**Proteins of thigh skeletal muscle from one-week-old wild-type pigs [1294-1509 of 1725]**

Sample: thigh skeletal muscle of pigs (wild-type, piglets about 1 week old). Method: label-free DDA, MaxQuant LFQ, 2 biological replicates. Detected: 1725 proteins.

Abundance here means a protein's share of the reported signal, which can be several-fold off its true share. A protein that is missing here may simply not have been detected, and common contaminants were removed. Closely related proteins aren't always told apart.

| Gene or accession | Protein name | Amount (ppm) | Found in |
| --- | --- | --- | --- |
| XP_005657795.1 | putative RNA-binding protein Luc7-like 2 isoform X4 | 11 | 2/2 |
| XP_020957740.1 | phosphatidylinositol-binding clathrin assembly protein isoform X13 | 11 | 1/2 |
| XP_020948864.1 | RAC-beta serine/threonine-protein kinase isoform X3 | 11 | 2/2 |
| XP_020944195.1 | chromatin target of PRMT1 protein isoform X5 | 11 | 2/2 |
| NP_001230525.1 | KH domain-containing, RNA-binding, signal transduction-associated protein 1 | 11 | 1/2 |
| XP_003133042.1 | crk-like protein | 10 | 2/2 |
| XP_020920206.1 | protein phosphatase 1 regulatory subunit 12B isoform X1 | 10 | 2/2 |
| GALM | Galactose mutarotase | 10 | 2/2 |
| XP_020927153.1 | acidic amino acid decarboxylase GADL1 isoform X1 | 10 | 1/2 |
| XP_020950368.1 | U1 small nuclear ribonucleoprotein 70 kDa | 10 | 2/2 |
| XP_003128533.4 | chondroitin sulfate proteoglycan 4 | 10 | 2/2 |
| XP_020921940.1 | myosin-13-like isoform X2 | 10 | 1/2 |
| XP_020941233.1 | actin-related protein 2/3 complex subunit 1B isoform X1 | 10 | 1/2 |
| XP_003359136.2 | transmembrane emp24 domain-containing protein 2 | 10 | 2/2 |
| XP_003483187.1 | glycerol-3-phosphate dehydrogenase 1-like protein | 10 | 2/2 |
| XP_020933851.1 | casein kinase II subunit alpha | 10 | 2/2 |
| CLU | Clusterin | 10 | 2/2 |
| XP_020928802.1 | paxillin isoform X7 | 10 | 2/2 |
| XP_020950968.1 | protein LZIC | 10 | 1/2 |
| NP_001038025.1 | serine/threonine-protein phosphatase PP1-gamma catalytic subunit | 10 | 2/2 |
| XP_020922420.1 | probable ATP-dependent RNA helicase DDX5 isoform X2 | 10 | 2/2 |
| PRKAG1 | 5'-AMP-activated protein kinase subunit gamma-1 | 10 | 2/2 |
| XP_003123722.1 | transmembrane emp24 domain-containing protein 9 | 10 | 1/2 |
| XP_001928925.1 | activator of 90 kDa heat shock protein ATPase homolog 1 | 10 | 1/2 |
| PRKAA2 | 5'-AMP-activated protein kinase catalytic subunit alpha-2 | 10 | 2/2 |
| XP_020933972.1 | ankyrin-1 | 10 | 2/2 |
| XP_003127282.4 | serine/threonine-protein phosphatase 5 | 9.9 | 2/2 |
| ITIH2 | Inter-alpha-trypsin inhibitor heavy chain H2 | 9.9 | 1/2 |
| XP_020944811.1 | copine-3 isoform X3 | 9.9 | 2/2 |
| XP_005668474.1 | plastin-2 | 9.9 | 1/2 |
| XP_003131557.1 | 60S ribosomal protein L19 | 9.9 | 1/2 |
| XP_020919791.1 | GTP:AMP phosphotransferase AK3, mitochondrial isoform X2 | 9.8 | 1/2 |
| XP_003134971.2 | cytochrome c-type heme lyase | 9.7 | 1/2 |
| GLUL | Glutamine synthetase | 9.7 | 1/2 |
| XP_020939683.1 | scaffold attachment factor B1 isoform X2 | 9.7 | 2/2 |
| XP_005664408.2 | Golgi apparatus protein 1 | 9.6 | 1/2 |
| XP_020940365.1 | protein PRRC1 | 9.5 | 1/2 |
| HEBP1 | Heme-binding protein 1 | 9.5 | 2/2 |
| XP_020925744.1 | protein phosphatase inhibitor 2 | 9.5 | 2/2 |
| XP_005662732.2 | EMILIN-1 isoform X2 | 9.4 | 2/2 |
| XP_020934259.1 | single-stranded DNA-binding protein, mitochondrial isoform X3 | 9.4 | 2/2 |
| XP_003128592.1 |  | 9.4 | 1/2 |
| STAT3 | Signal transducer and activator of transcription 3 | 9.3 | 2/2 |
| NP_001230413.1 | neutral cholesterol ester hydrolase 1 | 9.3 | 2/2 |
| NP_001128438.1 | DCC-interacting protein 13-alpha | 9.2 | 2/2 |
| XP_013841261.2 | transcriptional activator protein Pur-beta | 9.1 | 2/2 |
| PALMD | Palmdelphin | 9.1 | 2/2 |
| XP_020948917.1 | guanine nucleotide-binding protein G(I)/G(S)/G(O) subunit gamma-12 isoform X1 | 9.1 | 2/2 |
| STAT1 | Signal transducer and activator of transcription 1 | 9.1 | 2/2 |
| XP_005673383.1 | drebrin-like protein isoform X2 | 9 | 2/2 |
| NP_001116576.1 | cathepsin Z precursor | 9 | 2/2 |
| XP_020950075.1 | heterogeneous nuclear ribonucleoprotein U-like protein 1 | 8.9 | 2/2 |
| XP_020943276.1 | atlastin-2 isoform X9 | 8.9 | 2/2 |
| FLOT1 | Flotillin-1 | 8.9 | 1/2 |
| XP_020938316.1 | src substrate cortactin isoform X5 | 8.9 | 1/2 |
| NP_001258897.1 | protein preY, mitochondrial | 8.9 | 1/2 |
| XP_020932184.1 | methionine adenosyltransferase 2 subunit beta isoform X1 | 8.8 | 2/2 |
| XP_013842954.1 | cartilage intermediate layer protein 2 isoform X2 | 8.8 | 1/2 |
| NP_001231479.1 | dual specificity mitogen-activated protein kinase kinase 2 | 8.8 | 2/2 |
| NP_001231318.1 | saccharopine dehydrogenase-like oxidoreductase | 8.8 | 1/2 |
| XP_020942919.1 | beta-centractin | 8.7 | 2/2 |
| XP_020950568.1 | myeloid-associated differentiation marker | 8.7 | 1/2 |
| XP_020922094.1 | protein phosphatase 1 regulatory subunit 27 | 8.7 | 1/2 |
| XP_013835446.1 | chromobox protein homolog 1 isoform X2 | 8.7 | 1/2 |
| XP_003483683.2 | glutathione reductase, mitochondrial | 8.6 | 2/2 |
| THOP1 | Thimet oligopeptidase | 8.6 | 1/2 |
| XP_001927584.1 | coatomer subunit zeta-1 isoform X2 | 8.5 | 2/2 |
| NP_001098772.1 | ATP-citrate synthase isoform 2 | 8.5 | 1/2 |
| VTN | Vitronectin | 8.5 | 1/2 |
| XP_003356046.1 | ras-related protein R-Ras | 8.5 | 1/2 |
| XP_020922135.1 | nuclear protein localization protein 4 homolog | 8.4 | 2/2 |
| XP_020944390.1 | triadin isoform X2 | 8.4 | 1/2 |
| XP_020927201.1 | cytoplasmic dynein 1 light intermediate chain 1 | 8.3 | 1/2 |
| XP_020947403.1 | chromobox protein homolog 5 | 8.3 | 2/2 |
| XP_003132922.1 | 26S proteasome non-ATPase regulatory subunit 9 | 8.1 | 2/2 |
| XP_020950890.1 | leucine-rich repeat-containing protein 47 | 8.1 | 2/2 |
| NP_001153064.1 | cytochrome b5 type B | 8 | 1/2 |
| XP_020918145.1 | cytosolic non-specific dipeptidase isoform X1 | 8 | 1/2 |
| NPG2/NPG1 | Protegrin-2 | 7.9 | 1/2 |
| MTX1 | Metaxin-1 | 7.8 | 2/2 |
| XP_020923228.1 | pre-mRNA-processing-splicing factor 8 | 7.6 | 1/2 |
| XP_013834053.1 | UDP-glucose 6-dehydrogenase | 7.6 | 1/2 |
| NP_001116608.1 | U6 snRNA-associated Sm-like protein LSm2 | 7.6 | 2/2 |
| XP_005672820.1 | mitochondrial antiviral-signaling protein isoform X1 | 7.6 | 1/2 |
| XP_020951286.1 | SH3 domain-binding glutamic acid-rich-like protein 3 | 7.6 | 1/2 |
| XP_003130787.1 | cerebral dopamine neurotrophic factor | 7.6 | 2/2 |
| XP_005661592.2 | versican core protein isoform X2 | 7.5 | 1/2 |
| NP_001177145.1 | diablo homolog, mitochondrial | 7.5 | 1/2 |
| XP_020949400.1 | malonyl-CoA decarboxylase, mitochondrial isoform X2 | 7.5 | 1/2 |
| XP_003481707.1 | ras-related protein Rab-21 | 7.4 | 2/2 |
| XP_005661751.1 | eukaryotic peptide chain release factor subunit 1 isoform X2 | 7.4 | 1/2 |
| NP_001239142.1 | delta-1-pyrroline-5-carboxylate dehydrogenase, mitochondrial | 7.4 | 1/2 |
| EPHX1 | Epoxide hydrolase 1 | 7.4 | 1/2 |
| XP_013844819.1 | 3-hydroxybutyrate dehydrogenase type 2 | 7.3 | 1/2 |
| XP_013844371.2 | putative hydroxypyruvate isomerase isoform X2 | 7.3 | 1/2 |
| XP_020922213.1 | synaptogyrin-2 | 7.2 | 2/2 |
| XP_020955562.1 | sec1 family domain-containing protein 1 isoform X4 | 7.1 | 2/2 |
| CDH5 | Cadherin-5 | 7.1 | 2/2 |
| XP_003356657.1 | protein CutA isoform X2 | 7.1 | 1/2 |
| XP_003126145.1 | peptidyl-prolyl cis-trans isomerase FKBP11 | 7.1 | 2/2 |
| CAPZA1 | F-actin-capping protein subunit alpha-1 | 7 | 1/2 |
| NP_001231169.1 | rho GDP-dissociation inhibitor 2 | 7 | 1/2 |
| XP_020935057.1 | cold-inducible RNA-binding protein isoform X2 | 7 | 1/2 |
| XP_020936361.1 | SH3 domain-binding glutamic acid-rich-like protein isoform X2 | 7 | 2/2 |
| NP_001231368.1 | protein FAM49B | 7 | 1/2 |
| XP_005655269.1 | vesicle-associated membrane protein 5 | 7 | 1/2 |
| XP_020953005.1 | transcription intermediary factor 1-beta isoform X3 | 6.9 | 1/2 |
| XP_020939372.1 | nuclear factor 1 X-type isoform X9 | 6.8 | 2/2 |
| XP_020955891.1 | protein DEK | 6.8 | 1/2 |
| XP_020951726.1 | ras-related protein Rab-12 | 6.8 | 2/2 |
| XP_020954448.1 | equilibrative nucleoside transporter 1 isoform X1 | 6.7 | 2/2 |
| XP_020944132.1 | rho guanine nucleotide exchange factor 2 isoform X12 | 6.7 | 1/2 |
| XP_020938654.1 | oxysterol-binding protein 1 | 6.7 | 1/2 |
| XP_003127167.2 | eukaryotic translation initiation factor 3 subunit K isoform X2 | 6.6 | 1/2 |
| XP_005660840.2 | heterogeneous nuclear ribonucleoprotein U-like protein 2 | 6.6 | 1/2 |
| XP_005662376.1 | LIM and senescent cell antigen-like-containing domain protein 1 isoform X2 | 6.6 | 1/2 |
| XP_020925145.1 | serine/threonine-protein phosphatase 2A regulatory subunit B subunit alpha isoform X3 | 6.6 | 1/2 |
| DAD1 | Dolichyl-diphosphooligosaccharide--protein glycosyltransferase subunit DAD1 | 6.5 | 1/2 |
| NP_999319.2 | thioredoxin reductase 1, cytoplasmic | 6.5 | 1/2 |
| MYL9 | Myosin regulatory light polypeptide 9 | 6.5 | 1/2 |
| XP_020947869.1 | branched-chain-amino-acid aminotransferase, cytosolic isoform X3 | 6.4 | 1/2 |
| XP_003134100.4 | endoplasmic reticulum-Golgi intermediate compartment protein 1 isoform X2 | 6.4 | 1/2 |
| XP_020950862.1 | protein RER1 | 6.4 | 1/2 |
| XP_003122256.1 | endonuclease G, mitochondrial | 6.4 | 1/2 |
| XP_020941457.1 | elastin isoform X26 | 6.4 | 1/2 |
| XP_020925797.1 | serine/threonine-protein kinase PAK 2 | 6.3 | 1/2 |
| NP_001302503.1 | glutathione S-transferase kappa 1 | 6.3 | 1/2 |
| XP_005660807.1 | peptidyl-prolyl cis-trans isomerase FKBP2 isoform X2 | 6.3 | 1/2 |
| XP_020948844.1 | NAD-dependent protein deacetylase sirtuin-2 isoform X1 | 6.2 | 1/2 |
| XP_003133941.2 | nuclear pore complex protein Nup155 | 6.2 | 1/2 |
| NP_001230291.1 | serine beta-lactamase-like protein LACTB, mitochondrial | 6.2 | 1/2 |
| NP_001172096.1 | signal sequence receptor, alpha | 6.2 | 1/2 |
| XP_020938212.1 | GTPase HRas isoform X1 | 6.2 | 1/2 |
| XP_020953010.1 | EH domain-containing protein 4 | 6.1 | 1/2 |
| XP_020924292.1 | transformer-2 protein homolog beta isoform X2 | 6.1 | 1/2 |
| XP_020957538.1 | heterogeneous nuclear ribonucleoprotein D-like isoform X2 | 6 | 1/2 |
| XP_020948160.1 | cat eye syndrome critical region protein 5 | 6 | 1/2 |
| XP_020945233.1 | peroxisomal biogenesis factor 19 isoform X2 | 5.9 | 1/2 |
| XP_020925039.1 | transmembrane protein 43 | 5.9 | 1/2 |
| XP_013839444.1 | 1-acyl-sn-glycerol-3-phosphate acyltransferase epsilon isoform X1 | 5.9 | 1/2 |
| XP_003125894.1 | rho-related GTP-binding protein RhoC isoform X2 | 5.8 | 1/2 |
| XP_001926970.1 | mitochondrial import receptor subunit TOM20 homolog | 5.8 | 1/2 |
| XP_001925482.1 | RNA-binding protein 24 | 5.8 | 1/2 |
| XP_005661108.1 | eukaryotic translation initiation factor 3 subunit M | 5.8 | 1/2 |
| XP_020938978.1 | eukaryotic translation initiation factor 4 gamma 2, partial | 5.8 | 1/2 |
| NP_001230549.1 | cytoplasmic dynein 1 light intermediate chain 2 | 5.7 | 1/2 |
| XP_020929229.1 | arginyl-tRNA--protein transferase 1 isoform X13 | 5.7 | 1/2 |
| XP_020923926.1 | inter-alpha-trypsin inhibitor heavy chain H3 isoform X3 | 5.6 | 1/2 |
| NP_001038024.1 | serine/threonine-protein phosphatase PP1-alpha catalytic subunit | 5.6 | 1/2 |
| XP_020921081.1 | paraspeckle component 1 isoform X4 | 5.6 | 1/2 |
| XP_005666094.2 | exportin-5 | 5.6 | 1/2 |
| XP_020935811.1 | probable ubiquitin carboxyl-terminal hydrolase FAF-X isoform X4 | 5.5 | 1/2 |
| PGM3 | Phosphoacetylglucosamine mutase | 5.5 | 1/2 |
| XP_003131149.1 | cullin-4A | 5.5 | 1/2 |
| XP_003483009.1 | 26S proteasome non-ATPase regulatory subunit 12 | 5.5 | 1/2 |
| XP_013846521.2 | eukaryotic translation initiation factor 1A, Y-linked isoform X1 | 5.5 | 1/2 |
| SNRPE | Small nuclear ribonucleoprotein E | 5.5 | 1/2 |
| XP_013852169.1 | tripartite motif-containing protein 55 isoform X5 | 5.5 | 1/2 |
| XP_020922088.1 | ethanolamine-phosphate cytidylyltransferase isoform X2 | 5.4 | 1/2 |
| XP_020943344.1 | protein phosphatase 1G isoform X2 | 5.4 | 1/2 |
| XP_003125297.1 | protein FAM98A | 5.4 | 1/2 |
| XP_005668506.1 | protein SGT1 homolog | 5.4 | 1/2 |
| XP_005653124.1 | 5-AMP-activated protein kinase subunit beta-2 isoform X1 | 5.4 | 1/2 |
| XP_003123119.1 | leucine-rich alpha-2-glycoprotein | 5.3 | 1/2 |
| XP_020934146.1 | myotrophin isoform X1 | 5.3 | 1/2 |
| XP_020944611.1 | transmembrane protein 65 isoform X2 | 5.3 | 1/2 |
| NP_001163994.1 | ferrochelatase, mitochondrial | 5.3 | 1/2 |
| XP_003358841.2 | coiled-coil domain-containing protein 58 | 5.3 | 1/2 |
| XP_005670809.2 | coronin-1C | 5.3 | 1/2 |
| ATP6V1A | V-type proton ATPase catalytic subunit A | 5.3 | 1/2 |
| XP_020930230.1 | erlin-2 isoform X2 | 5.2 | 1/2 |
| XP_020925123.1 | protein CDV3 homolog | 5.2 | 1/2 |
| NP_001038067.1 | cystatin-C precursor | 5.2 | 1/2 |
| XP_020941364.1 | SUMO-conjugating enzyme UBC9 isoform X2 | 5.1 | 1/2 |
| TFAM | Transcription factor A, mitochondrial | 5.1 | 1/2 |
| SUMO1 | Small ubiquitin-related modifier 1 | 5.1 | 1/2 |
| XP_005653924.2 | signal recognition particle subunit SRP68 | 5 | 2/2 |
| XP_003128096.3 | 4-hydroxyphenylpyruvate dioxygenase-like protein | 5 | 1/2 |
| CSNK2B | Casein kinase II subunit beta | 5 | 1/2 |
| NP_001230399.1 | RNA 3-terminal phosphate cyclase | 5 | 1/2 |
| NP_001191702.1 | A-kinase anchor protein 1, mitochondrial | 5 | 1/2 |
| XP_020951648.1 | cytosolic 5-nucleotidase 1A | 5 | 1/2 |
| NP_001189469.1 | transmembrane emp24 domain-containing protein 7 precursor | 4.9 | 1/2 |
| XP_005668988.1 | nucleoside diphosphate kinase A isoform X1 | 4.8 | 1/2 |
| NP_001231490.1 | histamine N-methyltransferase | 4.8 | 1/2 |
| NP_001127829.1 | actin-related protein 2/3 complex subunit 5 | 4.8 | 1/2 |
| XP_005654217.2 | UBX domain-containing protein 4 isoform X1 | 4.8 | 1/2 |
| XP_020920724.1 | presequence protease, mitochondrial isoform X4 | 4.7 | 2/2 |
| XP_020921337.1 | LIM domain only protein 7 isoform X1 | 4.7 | 1/2 |
| XP_020924430.1 | E3 ubiquitin-protein ligase RNF123 isoform X2 | 4.7 | 1/2 |
| XP_020944310.1 | adenosylhomocysteinase 2 isoform X1 | 4.7 | 1/2 |
| XP_020957795.1 | isobutyryl-CoA dehydrogenase, mitochondrial isoform X3 | 4.7 | 1/2 |
| XP_020943959.1 | prolyl endopeptidase-like isoform X3 | 4.7 | 1/2 |
| XP_020938970.1 | alpha-parvin | 4.6 | 1/2 |
| XP_005653848.2 | cytochrome c oxidase protein 20 homolog | 4.6 | 1/2 |
| XP_020947083.1 | protein kinase C and casein kinase substrate in neurons protein 2 isoform X2 | 4.6 | 1/2 |
| XP_020926052.1 | mycophenolic acid acyl-glucuronide esterase, mitochondrial isoform X2 | 4.6 | 1/2 |
| NP_001138857.1 | dynein light chain Tctex-type 1 | 4.6 | 1/2 |
| XP_020925638.1 | peroxisomal bifunctional enzyme | 4.5 | 1/2 |
| NP_001098778.1 | NAD-dependent protein deacylase sirtuin-5, mitochondrial | 4.5 | 1/2 |
| DCTN3 | Dynactin subunit 3 | 4.5 | 1/2 |
| XP_005659821.1 | protein FAM98B | 4.5 | 1/2 |
| XP_020929600.1 | serine/threonine-protein phosphatase PGAM5, mitochondrial isoform X2 | 4.5 | 1/2 |
| XP_020923221.1 | phosphatidylinositol transfer protein alpha isoform isoform X3 | 4.5 | 1/2 |
| XP_003483474.1 | vacuolar protein sorting-associated protein 29 isoform X2 | 4.4 | 1/2 |
| XP_020938415.1 | coronin-1B | 4.4 | 1/2 |
| XP_020920924.1 | ubiquitin-fold modifier 1 isoform X2 | 4.4 | 1/2 |
| PPP1R14B | Protein phosphatase 1 regulatory subunit 14B | 4.4 | 1/2 |
| XP_020935490.1 | ubiquilin-2 | 4.4 | 1/2 |
| STAT5B/STAT5A | Signal transducer and activator of transcription 5B | 4.4 | 1/2 |
| XP_013840158.1 | brain acid soluble protein 1 | 4.4 | 1/2 |
| XP_020936813.1 | mitochondrial-processing peptidase subunit alpha | 4.4 | 1/2 |
| XP_020938291.1 | cysteine--tRNA ligase, cytoplasmic isoform X2 | 4.4 | 1/2 |
| XP_005656110.2 | hydroxymethylglutaryl-CoA lyase, mitochondrial isoform X5 | 4.3 | 1/2 |
| XP_020922627.1 | alanyl-tRNA editing protein Aarsd1 | 4.3 | 1/2 |
| XP_003125345.1 | prolactin regulatory element-binding protein | 4.3 | 1/2 |